Proteins of the pig right atrium (rows 1–258 of 5170)

Biopsies from the muscular free wall of the pig right atrium were snap-frozen, extracted with a detergent buffer, digested, fractionated at high pH and measured by label-free LC-MS/MS. The right atrium contains the sinoatrial node region and receives venous blood from the body.

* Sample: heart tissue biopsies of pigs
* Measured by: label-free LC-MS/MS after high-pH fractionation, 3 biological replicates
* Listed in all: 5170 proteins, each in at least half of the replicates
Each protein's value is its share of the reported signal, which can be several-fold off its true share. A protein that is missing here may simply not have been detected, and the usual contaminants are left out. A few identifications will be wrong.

MYH7 (Myosin-7) [P79293]: 5.5%; ALB (albumin) [ENSSSCP00000009549]: 1.8%; MYBPC3 (myosin binding protein C, cardiac) [ENSSSCP00000014064]: 1.5%; ACTC1 (Sus scrofa actin, alpha, cardiac muscle 1 (ACTC1), mRNA.) [ENSSSCP00000005172]: 1.3%; ENSSSCG00000030999 (myosin, heavy chain 6, cardiac muscle, alpha) [ENSSSCP00000029062]: 1.2%; TF (Serotransferrin) [ENSSSCP00000012406]: 1.2%; ATP5A1 (Sus scrofa ATP synthase, H+ transporting, mitochondrial F1 complex, alpha subunit 1, cardiac muscle (ATP5A1), nuclear gene encoding mitochondrial protein, mRNA.) [ENSSSCP00000004854]: 1.1%; ATP5B (ATP synthase subunit beta) [ENSSSCP00000000432]: 1%; HBA (Hemoglobin subunit alpha) [ENSSSCP00000008517]: 0.99%.
TPM1 (tropomyosin 1 (alpha)) [ENSSSCP00000004929]: 0.97%; ACO2 (aconitase 2, mitochondrial) [ENSSSCP00000000070]: 0.9%; HBB (Sus scrofa hemoglobin, beta (HBB), mRNA.) [ENSSSCP00000015647]: 0.74%; CKM (creatine kinase M-type) [ENSSSCP00000021419]: 0.73%; ENO3 (enolase 3 (beta, muscle)) [ENSSSCP00000018966]: 0.7%; PKM (pyruvate kinase, muscle) [ENSSSCP00000002108]: 0.64%; MYL4 (Myosin light chain 4) [F1RRT2]: 0.63%; VIM (Vimentin) [P02543]: 0.62%; SLC25A4 (solute carrier family 25 (mitochondrial carrier) [ENSSSCP00000016732]: 0.58%.
MYL7 (Myosin regulatory light chain 2, atrial isoform) [F1SSF9]: 0.57%; DES (Desmin) [P02540]: 0.56%; ENSSSCG00000015070 (Apolipoprotein A-I Truncated apolipoprotein A-I) [ENSSSCP00000015994]: 0.52%; MDH2 (Sus scrofa malate dehydrogenase 2, NAD (mitochondrial) (MDH2), nuclear gene encoding mitochondrial protein, mRNA.) [ENSSSCP00000025866]: 0.51%; GOT1 (Aspartate aminotransferase, cytoplasmic) [P00503]: 0.51%; HADHA (Trifunctional enzyme subunit alpha, mitochondrial) [Q29554]: 0.5%; HADH (Sus scrofa hydroxyacyl-CoA dehydrogenase (HADH), nuclear gene encoding mitochondrial protein, mRNA.) [ENSSSCP00000009757]: 0.49%; IDH2 (Sus scrofa isocitrate dehydrogenase 2 (NADP+), mitochondrial (IDH2), nuclear gene encoding mitochondrial protein, mRNA.) [ENSSSCP00000002026]: 0.48%; HSPD1 (heat shock 60kDa protein 1 (chaperonin)) [ENSSSCP00000017033]: 0.48%.
SPTAN1 (Uncharacterized protein) [ENSSSCP00000006058]: 0.44%; HSPA8 (Uncharacterized protein) [ENSSSCP00000016063]: 0.44%; GPI (Glucose-6-phosphate isomerase) [P08059]: 0.44%; ANXA2 (annexin A2) [ENSSSCP00000004935]: 0.44%; PGK1 [ENSSSCP00000013238]: 0.42%; OGDH (Uncharacterized protein) [ENSSSCP00000017733]: 0.41%; LOC407246 (Sus scrofa lactate dehydrogenase B (LDHB), mRNA.) [ENSSSCP00000024847]: 0.41%; ENSSSCG00000005849 (tubulin, beta 4B class IVb) [ENSSSCP00000006259]: 0.41%; TPI1 (Sus scrofa triosephosphate isomerase 1 (TPI1), mRNA.) [ENSSSCP00000000730]: 0.41%.
UQCRC1 (ubiquinol-cytochrome c reductase core protein I) [ENSSSCP00000012109]: 0.39%; TNNT2 (Uncharacterized protein) [ENSSSCP00000026957]: 0.39%; VCL (Vinculin) [P26234]: 0.38%; LDB3 (LIM domain binding 3) [ENSSSCP00000011047]: 0.38%; FLNC (filamin C, gamma) [ENSSSCP00000017562]: 0.37%; PDHA1 (pyruvate dehydrogenase (lipoamide) alpha 1) [ENSSSCP00000021757]: 0.36%; TNNI3 (troponin I type 3 (cardiac)) [ENSSSCP00000019712]: 0.35%; GOT2 (glutamic-oxaloacetic transaminase 2, mitochondrial) [ENSSSCP00000003017]: 0.35%; NDUFS1 (NADH dehydrogenase (ubiquinone) Fe-S protein 1, 75kDa (NADH-coenzyme Q reductase)) [ENSSSCP00000017086]: 0.35%.
MYOM2 (Uncharacterized protein) [ENSSSCP00000016687]: 0.35%; ATP5O (Sus scrofa ATP synthase H+-transporting mitochondrial F1 complex O subunit (LOC733678), nuclear gene encoding mitochondrial protein, mRNA.) [ENSSSCP00000012823]: 0.34%; DLD (Sus scrofa dihydrolipoamide dehydrogenase (DLD), mRNA.) [ENSSSCP00000016374]: 0.33%; ACAA2 (Sus scrofa acetyl-CoA acyltransferase 2 (ACAA2), nuclear gene encoding mitochondrial protein, mRNA.) [ENSSSCP00000004865]: 0.33%; DLAT (Sus scrofa dihydrolipoamide S-acetyltransferase (DLAT), nuclear gene encoding mitochondrial protein, mRNA.) [ENSSSCP00000015954]: 0.33%; UQCRC2 (Uncharacterized protein) [ENSSSCP00000008374]: 0.33%; HSPA9 (Stress-70 protein, mitochondrial) [ENSSSCP00000015252]: 0.33%; CRYAB (Alpha-crystallin B chain) [ENSSSCP00000015948]: 0.33%; SDHA (Succinate dehydrogenase [ubiquinone] flavoprotein subunit, mitochondrial) [Q0QF01]: 0.33%.
MYOM1 (myomesin 1) [ENSSSCP00000003999]: 0.33%; GAPDH (Glyceraldehyde-3-phosphate dehydrogenase) [P00355]: 0.32%; PYGM (phosphorylase, glycogen, muscle) [ENSSSCP00000013848]: 0.31%; CBPG (sarcalumenin) [ENSSSCP00000008488]: 0.31%; IMMT (inner membrane protein, mitochondrial) [ENSSSCP00000027120]: 0.31%; MDH1 (malate dehydrogenase, cytoplasmic) [ENSSSCP00000021561]: 0.31%; ENSSSCG00000027969 (AHNAK nucleoprotein) [ENSSSCP00000019234]: 0.31%; PYGB (phosphorylase, glycogen) [ENSSSCP00000013849]: 0.31%; PDHB (Sus scrofa pyruvate dehydrogenase (lipoamide) beta (PDHB), nuclear gene encoding mitochondrial protein, mRNA.) [ENSSSCP00000020660]: 0.3%.
ANXA5 (annexin A5) [ENSSSCP00000009706]: 0.3%; TUBA4A (Tubulin alpha-1A chain) [ENSSSCP00000017179]: 0.3%; LMNA (Sus scrofa lamin A/C (LMNA), mRNA.) [ENSSSCP00000006923]: 0.29%; FH (Fumarate hydratase, mitochondrial) [P10173]: 0.29%; ORM1 (Uncharacterized protein) [ENSSSCP00000005884]: 0.28%; IDH3A (isocitrate dehydrogenase 3 (NAD+) alpha) [ENSSSCP00000001919]: 0.28%; YWHAZ (Uncharacterized protein) [ENSSSCP00000006472]: 0.27%; HADHB (hydroxyacyl-CoA dehydrogenase/3-ketoacyl-CoA thiolase/enoyl-CoA hydratase (trifunctional protein), beta subunit) [ENSSSCP00000009135]: 0.27%; AIFM1 (apoptosis-inducing factor, mitochondrion-associated, 1) [ENSSSCP00000013456]: 0.26%.
ETFA (Sus scrofa electron-transfer-flavoprotein, alpha polypeptide (ETFA), nuclear gene encoding mitochondrial protein, mRNA.) [ENSSSCP00000002037]: 0.25%; ENSSSCG00000028568 (Sus scrofa heat shock 27kDa protein 1 (Hsp27), mRNA.) [ENSSSCP00000008216]: 0.25%; HSPA5 (heat shock 70kDa protein 5 (glucose-regulated protein, 78kDa)) [ENSSSCP00000006000]: 0.25%; ATP5F1 (ATP synthase, H+ transporting, mitochondrial Fo complex, subunit B1) [ENSSSCP00000007242]: 0.25%; EEF1A1 (Sus scrofa eukaryotic translation elongation factor 1 alpha 1 (EEF1A1), mRNA.) [ENSSSCP00000004843]: 0.25%; ACADVL (Uncharacterized protein) [ENSSSCP00000024911]: 0.25%; HSP90AB1 (Sus scrofa heat shock 90kD protein 1, beta (HSPCB), mRNA.) [ENSSSCP00000001854]: 0.25%; SERPINA3-3 (Uncharacterized protein) [ENSSSCP00000002691]: 0.25%; ETFB (Electron transfer flavoprotein subunit beta) [Q6UAQ8]: 0.25%.
CSRP3 (Sus scrofa cysteine and glycine-rich protein 3 (cardiac LIM protein) (CSRP3), mRNA.) [ENSSSCP00000014190]: 0.25%; PGAM1 (phosphoglycerate mutase 1 (brain)) [ENSSSCP00000011206]: 0.24%; MSN (moesin) [ENSSSCP00000013160]: 0.24%; ANXA6 [ENSSSCP00000018105]: 0.24%; CKMT2 (Sus scrofa creatine kinase, mitochondrial 2 (sarcomeric) (CKMT2), nuclear gene encoding mitochondrial protein, mRNA.) [ENSSSCP00000015023]: 0.24%; NDUFV1 (NADH dehydrogenase (ubiquinone) flavoprotein 1, 51kDa) [ENSSSCP00000013713]: 0.24%; ACAT1 (acetyl-CoA acetyltransferase 1) [ENSSSCP00000025827]: 0.24%; PDIA3 (Sus scrofa protein disulfide isomerase family A, member 3 (PDIA3), mRNA.) [ENSSSCP00000005064]: 0.23%; SUCLA2 (succinate-CoA ligase, ADP-forming, beta subunit) [ENSSSCP00000010036]: 0.23%.
ENSSSCG00000027085 (ubiquinol-cytochrome c reductase, Rieske iron-sulfur polypeptide 1) [ENSSSCP00000021980]: 0.23%; CAMK2D (Sus scrofa calcium/calmodulin-dependent protein kinase II delta (CAMK2D), mRNA.) [ENSSSCP00000009730]: 0.23%; TUFM (Tu translation elongation factor, mitochondrial) [ENSSSCP00000008332]: 0.23%; VDAC2 (Non-selective voltage-gated ion channel VDAC2) [Q9MZ15]: 0.22%; COX5A (cytochrome c oxidase subunit Va) [ENSSSCP00000020264]: 0.22%; DLST (Sus scrofa dihydrolipoamide S-succinyltransferase (E2 component of 2-oxo-glutarate complex) (DLST), nuclear gene encoding mitochondrial protein, mRNA.) [ENSSSCP00000002572]: 0.22%; A2M (alpha-2-macroglobulin) [ENSSSCP00000000701]: 0.22%; NEBL [ENSSSCP00000011828]: 0.21%; ATP2A1 (Sus scrofa ATPase, Ca++ transporting, cardiac muscle, fast twitch 1 (ATP2A1), mRNA.) [ENSSSCP00000008334]: 0.21%.
PRDX6 (Sus scrofa peroxiredoxin 6 (PRDX6), mRNA.) [ENSSSCP00000026977]: 0.21%; DPYSL2 (dihydropyrimidinase-like 2) [ENSSSCP00000024202]: 0.21%; VDAC1 (Sus scrofa voltage-dependent anion channel 1 (VDAC1), nuclear gene encoding mitochondrial protein, mRNA.) [ENSSSCP00000015206]: 0.21%; COX6B (Sus scrofa COX6B protein (COX6B), mRNA.) [ENSSSCP00000003131]: 0.21%; PGM1 (phosphoglucomutase 1) [ENSSSCP00000004124]: 0.21%; A1BG (alpha-1-B glycoprotein) [ENSSSCP00000004323]: 0.21%; SUCLG2 (succinate-CoA ligase, GDP-forming, beta subunit) [ENSSSCP00000012257]: 0.21%; COX4I1 (cytochrome c oxidase subunit IV isoform 1) [ENSSSCP00000022554]: 0.2%; PRDX3 (peroxiredoxin 3) [ENSSSCP00000011381]: 0.2%.
ENSSSCG00000020682 (Uncharacterized protein) [ENSSSCP00000021755]: 0.2%; AGL (amylo-alpha-1, 6-glucosidase, 4-alpha-glucanotransferase) [ENSSSCP00000007326]: 0.2%; NNT [ENSSSCP00000017885]: 0.2%; COX5B (Cytochrome c oxidase subunit 5B, mitochondrial) [Q5S3G4]: 0.2%; MYL3 (myosin, light chain 3, alkali) [ENSSSCP00000012076]: 0.2%; TNNC1 (Troponin C, slow skeletal and cardiac muscles) [P63317]: 0.2%; TLN1 (talin 1) [ENSSSCP00000005711]: 0.19%; HP (Sus scrofa haptoglobin (HP), mRNA.) [ENSSSCP00000002967]: 0.19%; ACADSB (acyl-CoA dehydrogenase, short/branched chain) [ENSSSCP00000011432]: 0.19%.
EEF2 (eukaryotic translation elongation factor 2) [ENSSSCP00000023888]: 0.19%; ACADL (Long-chain specific acyl-CoA dehydrogenase, mitochondrial) [P79274]: 0.19%; HPX (hemopexin) [ENSSSCP00000015556]: 0.19%; ALDOC (Sus scrofa aldolase C, fructose-bisphosphate (ALDOC), mRNA.) [ENSSSCP00000018818]: 0.19%; HSP90B1 (heat shock protein 90kDa beta (Grp94), member 1) [ENSSSCP00000000906]: 0.18%; ENSSSCG00000000719 (Uncharacterized protein) [ENSSSCP00000000766]: 0.18%; SDHB (succinate dehydrogenase complex, subunit B, iron sulfur (Ip)) [ENSSSCP00000022052]: 0.18%; COL6A3 (Uncharacterized protein) [ENSSSCP00000027868]: 0.18%; VDAC3 (Sus scrofa voltage-dependent anion channel 1 pseudogene 5 (VDAC1P5), mRNA.) [ENSSSCP00000007488]: 0.18%.
GC (Uncharacterized protein) [ENSSSCP00000025514]: 0.17%; HK1 (hexokinase 1) [ENSSSCP00000010931]: 0.17%; ECHS1 [ENSSSCP00000011503]: 0.17%; AHSG (alpha-2-HS-glycoprotein) [ENSSSCP00000012570]: 0.17%; IDH3B (Sus scrofa isocitrate dehydrogenase 3 (NAD+) beta (IDH3B), nuclear gene encoding mitochondrial protein, mRNA.) [ENSSSCP00000007635]: 0.17%; ACTG1 (Actin, cytoplasmic 1) [ENSSSCP00000028087]: 0.17%; ENSSSCG00000025525 [ENSSSCP00000024062]: 0.17%; NDUFS3 (NADH dehydrogenase (ubiquinone) Fe-S protein 3, 30kDa (NADH-coenzyme Q reductase)) [ENSSSCP00000014057]: 0.17%; ATP5L (Sus scrofa ATP synthase, H+ transporting, mitochondrial Fo complex, subunit G (ATP5L), nuclear gene encoding mitochondrial protein, mRNA.) [ENSSSCP00000023926]: 0.17%.
ENSSSCG00000030304 (Uncharacterized protein) [ENSSSCP00000027365]: 0.17%; ENSSSCG00000009851 (phosphatidylethanolamine binding protein 1) [ENSSSCP00000010514]: 0.17%; ATP1A1 (Sus scrofa ATPase, Na+/K+ transporting, alpha 1 polypeptide (ATP1A1), mRNA.) [ENSSSCP00000007190]: 0.16%; CAST (Sus scrofa calpastatin (CAST), mRNA.) [ENSSSCP00000015070]: 0.16%; ENSSSCG00000000388 (citrate synthase) [ENSSSCP00000000410]: 0.16%; SLC25A3 (solute carrier family 25 (mitochondrial carrier) [ENSSSCP00000000949]: 0.16%; COX6C (cytochrome c oxidase subunit VIc) [ENSSSCP00000006482]: 0.16%; HSPE1 (heat shock 10kDa protein 1) [ENSSSCP00000017034]: 0.16%; MYH9 (myosin, heavy chain 9, non-muscle) [ENSSSCP00000000149]: 0.16%.
TGM2 (transglutaminase 2) [ENSSSCP00000022472]: 0.15%; VCP (Sus scrofa valosin containing protein (VCP), mRNA.) [ENSSSCP00000005692]: 0.15%; PPIA (Peptidyl-prolyl cis-trans isomerase A) [P62936]: 0.15%; SERPINA3-2 (Sus scrofa alpha-1-antichymotrypsin 2 (SERPINA3-2), mRNA.) [ENSSSCP00000002696]: 0.15%; IDH3G (isocitrate dehydrogenase 3 (NAD+) gamma) [ENSSSCP00000013592]: 0.15%; CASQ2 (Calsequestrin-2) [ENSSSCP00000007195]: 0.15%; CP (ceruloplasmin (ferroxidase)) [ENSSSCP00000030086]: 0.15%; C3 (complement component 3) [ENSSSCP00000014399]: 0.14%; ACADM (Sus scrofa acyl-CoA dehydrogenase, C-4 to C-12 straight chain (ACADM), nuclear gene encoding mitochondrial protein, mRNA.) [ENSSSCP00000004085]: 0.14%.
HSPA1L (Sus scrofa heat shock protein 70.2 (HSP70.2), mRNA.) [ENSSSCP00000020097]: 0.14%; PGAM2 (Sus scrofa phosphoglycerate mutase 2 (muscle) (PGAM2), mRNA.) [ENSSSCP00000017710]: 0.14%; COL14A1 (collagen, type XIV, alpha 1) [ENSSSCP00000006405]: 0.14%; ATP5ME (ATP synthase F(0) complex subunit e, mitochondrial) [Q9MYT8]: 0.14%; NDUFB10 (NADH dehydrogenase (ubiquinone) 1 beta subcomplex, 10, 22kDa) [ENSSSCP00000022054]: 0.14%; NDUFA4 (Sus scrofa NADH dehydrogenase (ubiquinone) 1 alpha subcomplex, 4, 9kDa (NDUFA4), nuclear gene encoding mitochondrial protein, mRNA.) [ENSSSCP00000024241]: 0.14%; PARK7 (protein DJ-1) [ENSSSCP00000003670]: 0.14%; PRDX2 (peroxiredoxin 2) [ENSSSCP00000014605]: 0.14%; OXCT1 (Sus scrofa 3-oxoacid CoA transferase 1 (OXCT1), nuclear gene encoding mitochondrial protein, mRNA.) [ENSSSCP00000017870]: 0.14%.
PHB2 (prohibitin 2) [ENSSSCP00000026414]: 0.14%; NPPA (natriuretic peptide A) [ENSSSCP00000003721]: 0.14%; ACSL1 (Sus scrofa acyl-CoA synthetase long-chain family member 1 (ACSL1), mRNA.) [ENSSSCP00000016726]: 0.14%; MLC2V (Sus scrofa myosin light chain 2V (MLC2V), mRNA.) [ENSSSCP00000010494]: 0.14%; ENSSSCG00000022343 (enolase 1, (alpha)) [ENSSSCP00000024473]: 0.13%; AASS (aminoadipate-semialdehyde synthase) [ENSSSCP00000017598]: 0.13%; AK1 (Adenylate kinase isoenzyme 1) [P00571]: 0.13%; RYR2 (ryanodine receptor 2 (cardiac)) [ENSSSCP00000010815]: 0.13%; PDLIM5 (PDZ and LIM domain 5) [ENSSSCP00000009802]: 0.13%.
COQ9 (coenzyme Q9) [ENSSSCP00000023624]: 0.13%; BMP10 (Uncharacterized protein) [ENSSSCP00000008908]: 0.12%; ENSSSCG00000028002 (Uncharacterized protein) [ENSSSCP00000024958]: 0.12%; PFN1 (Uncharacterized protein) [ENSSSCP00000018969]: 0.12%; HIST1H1D (Sus scrofa histone H1.3-like protein (LOC595122), mRNA.) [ENSSSCP00000001206]: 0.12%; LDHB (L-lactate dehydrogenase B chain) [P00336]: 0.12%; PDHX (pyruvate dehydrogenase complex, component X) [ENSSSCP00000014131]: 0.12%; NME2 (Nucleoside diphosphate kinase B) [Q2EN76]: 0.12%; DECR1 (Sus scrofa 2,4-dienoyl CoA reductase 1, mitochondrial (DECR1), nuclear gene encoding mitochondrial protein, mRNA.) [ENSSSCP00000006535]: 0.12%.
IVD (isovaleryl-CoA dehydrogenase) [ENSSSCP00000005145]: 0.12%; HSD17B10 (hydroxysteroid (17-beta) dehydrogenase 10) [ENSSSCP00000013119]: 0.11%; EHD2 (EH-domain containing 2) [ENSSSCP00000022001]: 0.11%; PLIN4 (perilipin 4) [ENSSSCP00000014361]: 0.11%; FABP5 (Sus scrofa fatty acid binding protein 5 (psoriasis-associated) (FABP5), mRNA.) [ENSSSCP00000006564]: 0.11%; FGG (Sus scrofa fibrinogen gamma chain (FGG), mRNA.) [ENSSSCP00000024374]: 0.11%; HRG (histidine-rich glycoprotein) [ENSSSCP00000012572]: 0.11%; HSP90AA1 [ENSSSCP00000002743]: 0.11%; MYH4 (Sus scrofa myosin, heavy chain 2, skeletal muscle, adult (MYH2), mRNA.) [ENSSSCP00000019078]: 0.1%.
NDUFA8 (NADH dehydrogenase (ubiquinone) 1 alpha subcomplex, 8, 19kDa) [ENSSSCP00000005924]: 0.1%; SERPINC1 (serpin peptidase inhibitor, clade C (antithrombin), member 1) [ENSSSCP00000016426]: 0.1%; YWHAG (tyrosine 3-monooxygenase/tryptophan 5-monooxygenase activation protein, gamma) [ENSSSCP00000008214]: 0.1%; COX2 (Cytochrome c oxidase subunit 2) [ENSSSCP00000019138]: 0.1%; PHB (Uncharacterized protein) [ENSSSCP00000018597]: 0.1%; NDUFA10 (NADH dehydrogenase (ubiquinone) 1 alpha subcomplex, 10, 42kDa) [ENSSSCP00000017323]: 0.1%; SLC25A12 (solute carrier family 25 (aspartate/glutamate carrier), member 12) [ENSSSCP00000020443]: 0.1%; UBA1 (ubiquitin-like modifier activating enzyme 1) [ENSSSCP00000013057]: 0.098%; UQCRQ (ubiquinol-cytochrome c reductase, complex III subunit VII, 9.5kDa) [ENSSSCP00000015200]: 0.098%.
SERPINA1 (serpin peptidase inhibitor, clade A (alpha-1 antiproteinase, antitrypsin), member 1) [ENSSSCP00000002681]: 0.098%; LONP1 (Sus scrofa lon peptidase 1, mitochondrial (LONP1), nuclear gene encoding mitochondrial protein, mRNA.) [ENSSSCP00000014373]: 0.097%; CFL2 (Cofilin-2) [Q5G6V9]: 0.097%; TPM3 (Sus scrofa tropomyosin 3 (TPM3), mRNA.) [ENSSSCP00000006990]: 0.096%; ETFDH (electron-transferring-flavoprotein dehydrogenase) [ENSSSCP00000009469]: 0.095%; ITIH4 (inter-alpha-trypsin inhibitor heavy chain family, member 4) [ENSSSCP00000012206]: 0.094%; PZP (Uncharacterized protein) [ENSSSCP00000026195]: 0.094%; HMGB1 (high mobility group box 1) [ENSSSCP00000009955]: 0.094%; CALM3 (Sus scrofa calmodulin 3 (CALM3), mRNA.) [ENSSSCP00000028062]: 0.093%.
ACTN2 (actinin, alpha 2) [ENSSSCP00000010818]: 0.092%; ENSSSCG00000024087 (Uncharacterized protein) [ENSSSCP00000020410]: 0.092%; DSP (desmoplakin) [ENSSSCP00000001096]: 0.091%; ALDH6A1 (aldehyde dehydrogenase 6 family, member A1) [ENSSSCP00000002556]: 0.09%; PRKAR2A (Sus scrofa protein kinase, cAMP-dependent, regulatory, type II, alpha (PRKAR2A), mRNA.) [ENSSSCP00000012116]: 0.089%; SOD2 (superoxide dismutase 2, mitochondrial) [ENSSSCP00000027960]: 0.089%; TUBB (Tubulin beta chain) [Q767L7]: 0.089%; COQ8A (aarF domain containing kinase 3) [ENSSSCP00000011579]: 0.088%; PAM (peptidylglycine alpha-amidating monooxygenase) [ENSSSCP00000015087]: 0.087%.
ATP5IF1 (ATPase inhibitor, mitochondrial) [Q29307]: 0.087%; ENSSSCG00000000047 (NADH dehydrogenase [ubiquinone] 1 alpha subcomplex subunit 6) [ENSSSCP00000000052]: 0.087%; SUCLG1 (succinate-CoA ligase, alpha subunit) [ENSSSCP00000008807]: 0.087%; ALDH4A1 (aldehyde dehydrogenase 4 family, member A1) [ENSSSCP00000025588]: 0.086%; HNRNPK (heterogeneous nuclear ribonucleoprotein K) [ENSSSCP00000026450]: 0.086%; AKR1B1 (Sus scrofa aldose reductase (ALR2), mRNA.) [ENSSSCP00000017525]: 0.086%; ENSSSCG00000030371 (Uncharacterized protein) [ENSSSCP00000002695]: 0.086%; GDI2 (GDP dissociation inhibitor 2) [ENSSSCP00000011877]: 0.085%; PFKM (phosphofructokinase, muscle) [ENSSSCP00000021675]: 0.085%.
PRELP (proline/arginine-rich end leucine-rich repeat protein) [ENSSSCP00000016194]: 0.083%; CCT8 (chaperonin containing TCP1, subunit 8 (theta)) [ENSSSCP00000021676]: 0.083%; CCT2 (Sus scrofa chaperonin containing TCP1, subunit 2 (beta) (CCT2), mRNA.) [ENSSSCP00000000527]: 0.083%; CPT1B (carnitine palmitoyltransferase 1B (muscle)) [ENSSSCP00000027987]: 0.083%; LRPPRC (leucine-rich pentatricopeptide repeat containing) [ENSSSCP00000023826]: 0.082%; ENSSSCG00000020750 (Uncharacterized protein) [ENSSSCP00000019832]: 0.082%; FGB (Sus scrofa fibrinogen beta chain (FGB), mRNA.) [ENSSSCP00000009601]: 0.081%; TMSB4X (Sus scrofa thymosin beta 4, X-linked (TMSB4X), mRNA.) [ENSSSCP00000012901]: 0.081%; COX7C (Sus scrofa cytochrome c oxidase subunit VIIc (COX7C), nuclear gene encoding mitochondrial protein, mRNA.) [ENSSSCP00000015039]: 0.081%.
DHRS11 (dehydrogenase/reductase (SDR family) member 11) [ENSSSCP00000018744]: 0.081%; NDUFS2 (NADH dehydrogenase (ubiquinone) Fe-S protein 2, 49kDa (NADH-coenzyme Q reductase)) [ENSSSCP00000006777]: 0.081%; SPTB (spectrin, beta, erythrocytic) [ENSSSCP00000002471]: 0.08%; ENSSSCG00000014371 (NADH dehydrogenase [ubiquinone] 1 alpha subcomplex subunit 2) [ENSSSCP00000015288]: 0.08%; CHCHD3 (coiled-coil-helix-coiled-coil-helix domain containing 3) [ENSSSCP00000017531]: 0.08%; ENSSSCG00000025104 (Uncharacterized protein) [ENSSSCP00000020095]: 0.08%; CALR (Calreticulin) [P28491]: 0.08%; TPM2 (Sus scrofa tropomyosin 2 (beta) (TPM2), mRNA.) [ENSSSCP00000005709]: 0.079%; NUDFV2 (NADH dehydrogenase (ubiquinone) flavoprotein 2, 24kDa) [ENSSSCP00000003989]: 0.079%.
PRDX1 (peroxiredoxin 1) [ENSSSCP00000004229]: 0.079%; ACSS1 (acyl-CoA synthetase short-chain family member 1) [ENSSSCP00000007596]: 0.078%; HNRNPA2B1 [ENSSSCP00000016782]: 0.078%; ENSSSCG00000029732 (Uncharacterized protein) [ENSSSCP00000026706]: 0.077%; ACTN4 (Uncharacterized protein) [ENSSSCP00000003207]: 0.077%; ANXA1 (annexin A1) [ENSSSCP00000005658]: 0.077%; PGM5 [ENSSSCP00000005635]: 0.077%; ENSSSCG00000021091 [ENSSSCP00000019623]: 0.077%; ENSSSCG00000027344 [ENSSSCP00000019348]: 0.077%.
ENSSSCG00000008409 (Uncharacterized protein) [ENSSSCP00000008974]: 0.076%; NES (Uncharacterized protein) [ENSSSCP00000025811]: 0.076%; HINT2 (histidine triad nucleotide binding protein 2) [ENSSSCP00000005717]: 0.076%; HNRNPU (heterogeneous nuclear ribonucleoprotein U (scaffold attachment factor A)) [ENSSSCP00000011596]: 0.076%; CCT4 (chaperonin containing TCP1, subunit 4 (delta)) [ENSSSCP00000008941]: 0.075%; RAN (GTP-binding nuclear protein Ran) [ENSSSCP00000010408]: 0.075%.

Besides MYH7 and other sarcomeric proteins, the atrial isoforms MYH6, MYL4 and MYL7 rank high. Blood proteins such as albumin, transferrin, haemoglobin and apolipoprotein A-I are prominent, reflecting blood in the tissue.